Rv1362c Uncharacterized protein Rv1362c in Mycobacterium tuberculosis

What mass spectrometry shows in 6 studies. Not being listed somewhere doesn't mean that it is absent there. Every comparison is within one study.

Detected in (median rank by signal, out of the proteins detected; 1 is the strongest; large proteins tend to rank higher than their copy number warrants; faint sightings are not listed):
- cultured cells; no. 1200 of 2200 (4 studies, 830 to 1700)

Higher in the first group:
- corramycin (0.125x MIC, 5 d) vs DMSO [Mycobacterium tuberculosis H37Ra cells grown in 7H9 medium with OADC]: 2.6× (n=4)

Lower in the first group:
- acid stress pH 4.5 vs pH 6.5 [culture filtrate of Mycobacterium tuberculosis clinical isolate S169 cultures]: 4.2× (n=3)